Sus scrofa COMM domain containing 4 (COMMD4)

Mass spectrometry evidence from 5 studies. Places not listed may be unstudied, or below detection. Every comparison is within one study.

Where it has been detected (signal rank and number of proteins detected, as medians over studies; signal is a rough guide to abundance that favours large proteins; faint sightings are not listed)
• kidney  #2000 of 3300 (1 study)
• lung  #2800 of 6100 (1 study)
• cerebral cortex  #3000 of 4600 (1 study)
• pancreatic ductal organoids  #5000 of 8300 (1 study)

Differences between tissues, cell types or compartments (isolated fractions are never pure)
• gastrointestinal mucus of adult pig; jejunum vs proximal colon: 1.3× lower (n=3)